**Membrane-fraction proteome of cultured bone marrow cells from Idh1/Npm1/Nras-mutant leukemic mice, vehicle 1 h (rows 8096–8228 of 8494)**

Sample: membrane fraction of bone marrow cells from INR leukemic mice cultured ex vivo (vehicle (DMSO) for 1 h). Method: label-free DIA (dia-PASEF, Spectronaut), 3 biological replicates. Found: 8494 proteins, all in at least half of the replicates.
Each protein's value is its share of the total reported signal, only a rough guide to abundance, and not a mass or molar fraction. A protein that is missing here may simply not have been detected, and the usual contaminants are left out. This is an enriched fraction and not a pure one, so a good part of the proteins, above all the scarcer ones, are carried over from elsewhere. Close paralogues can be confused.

Symbol	Protein	Amount (ppm)	Detected in	Annotated in
Peli1	E3 ubiquitin-protein ligase pellino homolog 1	1.5	3/3	chromosome
Mr1	Major histocompatibility complex class I-related protein 1	1.5	3/3	cell membrane and endoplasmic reticulum
Bcorl1	BCL-6 corepressor-like protein 1	1.5	3/3	nucleus
Slc1a4	Neutral amino acid transporter A	1.5	3/3	membrane and melanosome
Vcpkmt	Protein N-lysine methyltransferase METTL21D	1.5	3/3	cytoplasm
Sema4c	Semaphorin-4C	1.5	3/3	postsynaptic density membrane and cytoplasmic vesicle
Trpv4	Transient receptor potential cation channel subfamily V member 4	1.5	3/3	cell membrane and apical cell membrane
Vat1l	Synaptic vesicle membrane protein VAT-1 homolog-like	1.5	3/3	
Mdm1	Nuclear protein MDM1	1.5	3/3	nucleus and cytoplasm
Def8	Differentially expressed in FDCP 8	1.5	3/3	
Ttc12	Tetratricopeptide repeat protein 12	1.5	3/3	cytoplasm
Togaram1	TOG array regulator of axonemal microtubules protein 1	1.5	3/3	cell projection and cilium
Ncs1	Neuronal calcium sensor 1	1.5	3/3	Golgi and postsynaptic density
Dcaf10	DDB1- and CUL4-associated factor 10	1.5	3/3	
Abcb1a	ATP-dependent translocase ABCB1	1.5	3/3	cell membrane and apical cell membrane
Asap2	Arf-GAP with SH3 domain, ANK repeat and PH domain-containing protein 2	1.5	3/3	cytoplasm and Golgi
Fam174a	Membrane protein FAM174A	1.5	3/3	membrane
Slc35f2	Solute carrier family 35 member F2	1.5	3/3	membrane
Hdac7	Histone deacetylase 7	1.5	3/3	nucleus and cytoplasm
Neurl3	E3 ubiquitin-protein ligase NEURL3	1.5	3/3	cytoplasm
Smim14	Small integral membrane protein 14	1.5	3/3	endoplasmic reticulum
Lat	Linker for activation of T-cells family member 1	1.5	3/3	cell membrane
Wdsub1	WD repeat, SAM and U-box domain-containing protein 1	1.5	3/3	
Atl1	Atlastin-1	1.5	3/3	endoplasmic reticulum and Golgi
Tspan8	Tetraspanin-8	1.5	3/3	cell membrane
Batf3	Basic leucine zipper transcriptional factor ATF-like 3	1.5	3/3	nucleus
Clk4	Dual specificity protein kinase CLK4	1.5	3/3	nucleus
Zfp120	Zinc finger protein 120	1.5	3/3	nucleus
Cfap410	Cilia- and flagella-associated protein 410	1.5	3/3	cell projection and cilium
Entr1	Endosome-associated-trafficking regulator 1	1.5	3/3	cytoplasm and early endosome
Jag1	Protein jagged-1	1.5	3/3	membrane and cell membrane
Arhgap24	Rho GTPase-activating protein 24	1.5	3/3	cytoplasm and cytoskeleton
Q9CRW3	UPF0538 protein C2orf76 homolog	1.5	3/3	
Kcnq5	Potassium voltage-gated channel subfamily KQT member 5	1.5	3/3	cell membrane
Ly6i	Lymphocyte antigen 6I	1.5	3/3	cell membrane
Prkce	Protein kinase C epsilon type	1.5	3/3	cytoplasm and cytoskeleton
Spindoc	Spindlin interactor and repressor of chromatin-binding protein	1.4	3/3	nucleus and chromosome
Hlx	H2.0-like homeobox protein	1.4	3/3	nucleus
Mex3c	RNA-binding E3 ubiquitin-protein ligase MEX3C	1.4	3/3	nucleus and cytoplasm
Tpk1	Thiamine pyrophosphokinase 1	1.4	3/3	
Rubcnl	Protein associated with UVRAG as autophagy enhancer	1.4	3/3	cytoplasmic vesicle and autophagosome membrane
Cop1	E3 ubiquitin-protein ligase COP1	1.4	3/3	nucleus and cytoplasm
Mterf1b/Mterf1a	Transcription termination factor 1b, mitochondrial	1.4	3/3	mitochondrion
Plcb1	1-phosphatidylinositol 4,5-bisphosphate phosphodiesterase beta-1	1.4	3/3	nucleus and cytoplasm
Ash1l	Histone-lysine N-methyltransferase ASH1L	1.4	3/3	nucleus and cell junction
Stradb	STE20-related kinase adapter protein beta	1.4	3/3	nucleus and cytoplasm
Neil1	Endonuclease 8-like 1	1.4	3/3	cytoplasm and cytoskeleton
Plpp1	Phospholipid phosphatase 1	1.4	3/3	cell membrane and apical cell membrane
Scrn3	Secernin-3	1.4	3/3	
Rab3il1	Guanine nucleotide exchange factor for Rab-3A	1.4	3/3	
Mapk8ip3	C-Jun-amino-terminal kinase-interacting protein 3	1.4	3/3	cytoplasm and Golgi
Pyroxd1	Pyridine nucleotide-disulfide oxidoreductase domain-containing protein 1	1.4	3/3	nucleus and cytoplasm
Edrf1	Erythroid differentiation-related factor 1	1.4	3/3	nucleus
Lmo2	Rhombotin-2	1.4	3/3	nucleus
Slc6a9	Sodium- and chloride-dependent glycine transporter 1	1.4	3/3	cell membrane
Sh3gl2	Endophilin-A1	1.4	3/3	cytoplasm and membrane
Klf10	Krueppel-like factor 10	1.4	3/3	nucleus
P3h3	Prolyl 3-hydroxylase 3	1.4	2/3	endoplasmic reticulum
Scin	Scinderin	1.4	3/3	cytoplasm and cytoskeleton
Gen1	Flap endonuclease GEN homolog 1	1.4	3/3	nucleus
Klhdc10	Kelch domain-containing protein 10	1.4	3/3	nucleus and cytoplasm
Nat9	Alpha/beta-tubulin-N-acetyltransferase 9	1.4	3/3	
Chtf8	Chromosome transmission fidelity protein 8 homolog	1.4	3/3	nucleus
Mast4	Microtubule-associated serine/threonine-protein kinase 4	1.4	3/3	cytoplasm
Epb41l4b	Band 4.1-like protein 4B	1.4	3/3	cytoplasm and cell junction
Znf770	Zinc finger protein 770	1.4	3/3	nucleus
Sdr42e1	Short-chain dehydrogenase/reductase family 42E member 1	1.4	3/3	membrane
Lrrc45	Leucine-rich repeat-containing protein 45	1.4	3/3	cytoplasm and cytoskeleton
Pex11a	Peroxisomal membrane protein 11A	1.4	3/3	peroxisome
Efnb1	Ephrin-B1	1.4	3/3	cell membrane and membrane raft
Usp45	Ubiquitin carboxyl-terminal hydrolase 45	1.4	3/3	photoreceptor inner segment and cytoplasm
Bmpr2	Bone morphogenetic protein receptor type-2	1.4	3/3	cell membrane
Nudt1	Oxidized purine nucleoside triphosphate hydrolase	1.4	3/3	cytoplasm and nucleus
Tnk2	Activated CDC42 kinase 1	1.4	3/3	cell membrane and nucleus
Airim	AFG2-interacting ribosome maturation factor	1.4	3/3	nucleus and cytoplasm
Cacnb1	Voltage-dependent L-type calcium channel subunit beta-1	1.4	3/3	cell membrane and sarcolemma
Elp6	Elongator complex protein 6	1.4	3/3	cytoplasm and nucleus
Bahd1	Bromo adjacent homology domain-containing 1 protein	1.4	3/3	nucleus and chromosome
Deaf1	Deformed epidermal autoregulatory factor 1 homolog	1.4	3/3	nucleus and cytoplasm
Cul9	Cullin-9	1.4	3/3	cytoplasm
Prickle3	Prickle planar cell polarity protein 3	1.4	3/3	cytoplasm and cell membrane
Trim63	E3 ubiquitin-protein ligase TRIM63	1.4	3/3	cytoplasm and nucleus
Zfp809	Zinc finger protein 809	1.4	3/3	nucleus
Cenpt	Centromere protein T	1.4	3/3	nucleus and chromosome
Zfand2a	AN1-type zinc finger protein 2A	1.3	3/3	cytoplasm and nucleus
Ski	Ski oncogene	1.3	3/3	nucleus
Dlg2	Disks large homolog 2	1.3	3/3	cell membrane and postsynaptic density
Nrif1	Neurotrophin receptor-interacting factor 1	1.3	3/3	cytoplasm and nucleus
Zhx3	Zinc fingers and homeoboxes protein 3	1.3	3/3	nucleus
Lyl1	Protein lyl-1	1.3	3/3	nucleus
Plekhf1	Pleckstrin homology domain-containing family F member 1	1.3	3/3	nucleus and cytoplasm
Matn2	Matrilin-2	1.3	3/3	secreted
Cbx2	Chromobox protein homolog 2	1.3	3/3	nucleus and chromosome
P2ry13	P2Y purinoceptor 13	1.3	3/3	cell membrane
Lpin1	Phosphatidate phosphatase LPIN1	1.3	3/3	mitochondrion and cytoplasm
Plekha7	Pleckstrin homology domain-containing family A member 7	1.3	3/3	cell junction and adherens junction
Sh3rf1	E3 ubiquitin-protein ligase SH3RF1	1.3	3/3	cytoplasm and perinuclear region
Carmil2	Capping protein, Arp2/3 and myosin-I linker protein 2	1.3	3/3	cytoplasm and cytoskeleton
Kif18a	Kinesin-like protein KIF18A	1.3	3/3	cell projection and ruffle
Gpn3	GPN-loop GTPase 3	1.3	3/3	
Brip1	Fanconi anemia group J protein homolog	1.3	3/3	nucleus and cytoplasm
Mcrip2	MAPK regulated corepressor interacting protein 2	1.3	3/3	cytoplasm and stress granule
Afg2b	ATPase family gene 2 protein homolog B	1.3	3/3	cytoplasm and cytoskeleton
Utp14b	U3 small nucleolar RNA-associated protein 14 homolog B	1.3	3/3	nucleus and nucleolus
Bcat1	Branched-chain-amino-acid aminotransferase, cytosolic	1.3	3/3	cytoplasm
Flrt2	Leucine-rich repeat transmembrane protein FLRT2	1.3	3/3	cell membrane and endoplasmic reticulum
N4bp3	NEDD4-binding protein 3	1.3	3/3	cytoplasmic vesicle and cell projection
Axin1	Axin-1	1.3	3/3	cytoplasm and nucleus
Cd300c2	CMRF-35-like molecule 4	1.3	3/3	cell membrane
Wdr47	WD repeat-containing protein 47	1.3	3/3	cytoplasm and cytoskeleton
Det1	DET1 homolog	1.3	3/3	nucleus
Fan1	Fanconi-associated nuclease 1	1.3	3/3	nucleus
Tepsin	AP-4 complex accessory subunit Tepsin	1.3	3/3	Golgi and cytoplasmic vesicle
B3gnt3	N-acetyllactosaminide beta-1,3-N-acetylglucosaminyltransferase 3	1.3	2/3	Golgi
Zbed4	Zinc finger BED domain-containing protein 4	1.3	3/3	cytoplasm and nucleus
Kank2	KN motif and ankyrin repeat domain-containing protein 2	1.3	3/3	cytoplasm and mitochondrion
Hace1	E3 ubiquitin-protein ligase HACE1	1.3	3/3	Golgi and cytoplasm
Slc35e2a	Solute carrier family 35 member E2A	1.3	3/3	membrane
Rrm2b	Ribonucleoside-diphosphate reductase subunit M2 B	1.3	3/3	cytoplasm and nucleus
Ift80	Intraflagellar transport protein 80 homolog	1.3	3/3	cytoplasm and cytoskeleton
Zmynd11	Zinc finger MYND domain-containing protein 11	1.3	3/3	nucleus and chromosome
Cbfa2t2	Protein CBFA2T2	1.3	3/3	nucleus
Lpar2	Lysophosphatidic acid receptor 2	1.3	3/3	cell surface and cell membrane
Rnf111	E3 ubiquitin-protein ligase Arkadia	1.3	3/3	nucleus and cytoplasm
Maml1	Mastermind-like protein 1	1.3	3/3	nucleus
Bhlhe40	Class E basic helix-loop-helix protein 40	1.3	3/3	cytoplasm and nucleus
Ogfod2	2-oxoglutarate and iron-dependent oxygenase domain-containing protein 2	1.3	3/3	
C4a	Complement C4-A	1.2	3/3	secreted and synapse
Ulk1	Serine/threonine-protein kinase ULK1	1.2	3/3	cytoplasm and cytosol
Mecom	Histone-lysine N-methyltransferase MECOM	1.2	3/3	nucleus and cytoplasm
Cdkn2d	Cyclin-dependent kinase 4 inhibitor D	1.2	3/3	nucleus and cytoplasm
Fchsd1	F-BAR and double SH3 domains protein 1	1.2	3/3	cytoplasm and perikaryon
Aktip	AKT-interacting protein	1.2	3/3	cytoplasm and cell membrane